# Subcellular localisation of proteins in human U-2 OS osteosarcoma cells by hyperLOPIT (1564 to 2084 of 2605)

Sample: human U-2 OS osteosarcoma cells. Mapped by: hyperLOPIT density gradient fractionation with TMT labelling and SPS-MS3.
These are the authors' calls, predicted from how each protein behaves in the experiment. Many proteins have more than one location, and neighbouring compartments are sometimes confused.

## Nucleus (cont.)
  EIF2D  UniProt's location: cytoplasm
  EIF2S2  UniProt's location: cytoplasm and cytosol
  EIF2S3  UniProt's location: cytoplasm and cytosol
  EIF3A  UniProt's location: cytoplasm
  EIF3C  UniProt's location: cytoplasm
  EIF3D  UniProt's location: cytoplasm
  EIF3E
  EIF3H  UniProt's location: cytoplasm
  EIF3L  UniProt's location: cytoplasm
  EIF4A3
  EIF4G1
  EIF6
  ELAVL1
  ELOA
  EMSY
  ENY2
  EP300
  ERCC2
  ERCC3
  ERCC6
  ESCO2
  ESF1
  ETV6
  EWSR1
  EXOSC1
  EXOSC10
  EXOSC2
  EXOSC3
  EXOSC4
  EXOSC5
  EXOSC6
  EXOSC7
  EXOSC8
  EXOSC9
  FAM111B
  FAM120A  UniProt's location: cytoplasm and cell membrane
  FAM120B
  FAM50A
  FAM76B
  FAM98B
  FANCI
  FBL
  FIP1L1
  FNBP4
  FOXS1
  FRA10AC1
  FRG1
  FTSJ3
  FUBP1
  FUBP3
  FUS
  FYTTD1
  GABPA
  GAR1
  GATAD2A
  GATAD2B
  GEMIN2
  GEMIN4
  GNL2
  GNL3
  GNL3L
  GNPNAT1  UniProt's location: Golgi and endosome membrane
  GPATCH8
  GPKOW
  GRWD1
  GTF2E2
  GTF2F1
  GTF2F2
  GTF2H4
  GTF2I
  GTF3C2
  GTF3C3
  GTF3C5
  GTPBP4
  HDAC1
  HDAC2
  HDAC3
  HEATR1
  HELLS
  HEXIM1
  HJURP
  HMG20A
  HMG20B
  HMGA2
  HMGB3
  HMGN4
  HMGN5
  HNRNPA0
  HNRNPA1
  HNRNPA2B1
  HNRNPA3
  HNRNPAB
  HNRNPC
  HNRNPD
  HNRNPDL
  HNRNPH1
  HNRNPH2
  HNRNPL
  HNRNPLL
  HNRNPM
  HNRNPU
  HNRNPUL1
  HNRNPUL2
  HSPA14  UniProt's location: cytoplasm and cytosol
  HTATSF1
  IGF2BP2
  IK
  ILF2
  ILKAP  UniProt's location: cytoplasm
  IMP3
  IMP4
  INTS1
  INTS10
  INTS11
  INTS12
  INTS13
  INTS14
  INTS3
  INTS6
  INTS7
  INTS9
  IRF2BP1
  IRF2BP2
  IRF2BPL
  ISG20L2
  ISY1
  IWS1
  JUN
  JUNB
  KANSL3
  KDM1A
  KDM2A
  KHDRBS1
  KHDRBS3
  KHSRP
  KIF1B  UniProt's location: cytoplasm and cytoskeleton
  KIN
  KLHL7
  KNL1
  KNOP1
  KRI1
  KRR1
  KRT18
  KRT8
  L1RE1
  LARP7
  LAS1L
  LENG1
  LENG8
  LLPH
  LSM14A  UniProt's location: cytoplasm and p-body
  LSM14B  UniProt's location: cytoplasm and cytoplasmic ribonucleoprotein granule
  LSM2
  LSM6
  LSM8
  LUC7L3
  LYAR
  MAD1L1
  MAK16
  MAP4  UniProt's location: cytoplasm and cytoskeleton
  MATR3
  MAX
  MBD2
  MBD3
  MCM3
  MCM3AP
  MCM5
  MCRIP1
  MDN1
  MECP2
  MED1
  MED12
  MED14
  MED15
  MED16
  MED17
  MED20
  MED23
  MED24
  MED27
  MED28
  MED29
  MED4
  MED6
  MED8
  MEPCE
  METAP2  UniProt's location: cytoplasm
  MFAP1
  MGA
  MIDEAS
  MLLT1
  MMTAG2
  MORC2
  MORF4L2
  MOV10
  MPHOSPH10
  MRTO4
  MTA1
  MTA2
  MTA3
  MTHFSD
  MTREX
  MYBBP1A
  MYEF2
  N4BP2  UniProt's location: cytoplasm
  NAA15
  NACC1
  NAT10
  NCBP1
  NCBP2
  NCOA2
  NCOA5
  NDC80
  NELFA
  NELFB
  NELFE
  NEPRO
  NES
  NFIB
  NFIC
  NFYC
  NGDN
  NHP2
  NIFK
  NIP7
  NKAPD1
  NKRF
  NLE1
  NOC2L
  NOC3L
  NOC4L
  NOL10
  NOL11
  NOL6
  NOL7
  NOL8
  NOL9
  NOLC1
  NOM1
  NONO
  NOP10
  NOP14
  NOP16
  NOP2
  NOP53
  NOP56
  NOP58
  NOP9
  NOSIP
  NOVA2
  NPM1
  NR2C2
  NRF1
  NSA2
  NSRP1
  NSUN5
  NUDT16L1
  NUDT21
  NUF2
  NUP107
  NUP133
  NUP153
  NUP160
  NUP205
  NUP37
  NUP43
  NUP50
  NUP54
  NUP58
  NUP62
  NUP85
  NUP88
  NUP93
  NUP98
  NXF1
  OASL
  OGT
  ORC4
  PABPC1
  PABPC4  UniProt's location: cytoplasm
  PAF1
  PAK1IP1
  PARN
  PARP12
  PATL1
  PAXBP1
  PBDC1
  PCF11
  PCID2
  PCIF1
  PCNP
  PDAP1
  PDCD11
  PDCD7
  PDS5A
  PELP1
  PHF10
  PHF12
  PHF14
  PHF21A
  PHF3
  PHF5A
  PHF6
  PHRF1
  PLEC  UniProt's location: cytoplasm and cytoskeleton
  PNN
  PNO1
  POGZ
  POLDIP3
  POLR1A
  POLR1B
  POLR1C
  POLR1E
  POLR1G
  POLR2A
  POLR2B
  POLR2C
  POLR2E
  POLR2G
  POLR2H
  POLR2L
  POP1
  PPAN
  PPHLN1
  PPIE
  PPIG
  PPIH
  PPIL1
  PPIL2
  PPIL4
  PPP1R10
  PPP1R8
  PPWD1
  PQBP1
  PRCC
  PRP4K
  PRPF19
  PRPF3
  PRPF31
  PRPF38B
  PRPF4
  PRPF40A
  PRPF40B
  PRPF6
  PRPF8
  PRRC2B
  PSIP1
  PSPC1
  PTBP2
  PUM3
  PURA
  PWP1
  PWP2
  RAE1
  RANBP2
  RANGAP1
  RAVER1
  RBBP6
  RBBP7
  RBFOX2
  RBM10
  RBM12
  RBM12B
  RBM14
  RBM15
  RBM15B
  RBM17
  RBM19
  RBM22
  RBM25
  RBM26
  RBM27
  RBM28
  RBM3
  RBM33
  RBM34
  RBM39
  RBM4
  RBM42
  RBM4B
  RBM5
  RBM6
  RBM7
  RBMX
  RBMXL1
  RCC2
  RCL1
  RCOR3
  RECQL
  RECQL4
  REST
  REXO4
  RFX1
  RING1
  RIOX1
  RLF
  RNF2
  RNF20
  RNF40
  RNGTT
  RNPS1
  RPF1
  RPF2
  RPL7L1
  RPP30
  RPRD1B
  RPRD2
  RRP1
  RRP12
  RRP15
  RRP1B
  RRP36
  RRP7A
  RRP8
  RRP9
  RRS1
  RSBN1
  RSBN1L
  RSF1
  RSL1D1
  RSRC2
  RTCB
  RTRAF
  RUVBL1
  RUVBL2
  S100A13  UniProt's location: cytoplasm and secreted
  S100A16
  SAC3D1  UniProt's location: cytoplasm and cytoskeleton
  SAFB
  SAFB2
  SAP130
  SAP18
  SAP30
  SARNP
  SART1
  SCAF1
  SCAF11
  SCAF4
  SCAF8
  SDAD1
  SDE2
  SEC13
  SEH1L
  SELENOH
  SENP1
  SENP3
  SEPHS1
  SERF2
  SETD1A
  SETD3
  SF3A1
  SF3A2
  SF3A3
  SF3B1
  SF3B2
  SF3B3
  SF3B6
  SFPQ
  SFSWAP
  SIN3A
  SLTM
  SLU7
  SLX9
  SMARCA2
  SMARCB1
  SMARCC1
  SMARCD2
  SMARCE1
  SMN1
  SMNDC1
  SMU1
  SNIP1
  SNRNP200
  SNRNP27
  SNRNP40
  SNRNP70
  SNRPA
  SNRPA1
  SNRPB
  SNRPB2
  SNRPD1
  SNRPD2
  SNRPD3
  SNRPE
  SNRPG
  SNU13
  SNW1
  SNX8  UniProt's location: early endosome membrane
  SON
  SP3
  SPC24
  SPC25
  SPEN
  SPIN1
  SPOUT1
  SREK1
  SRFBP1  UniProt's location: cytoplasm and perinuclear region
  SRP14  UniProt's location: cytoplasm
  SRP9  UniProt's location: cytoplasm
  SRPK2
  SRRM1
  SRRM2
  SRRT
  SRSF1
  SRSF11
  SRSF3
  SRSF4
  SRSF6
  SRSF7
  SRSF9
  SS18
  STEEP1
  SUDS3
  SUGP1
  SUGP2
  SUMO1
  SUMO2
  SUPT5H
  SUPT6H
  SURF6
  SYF2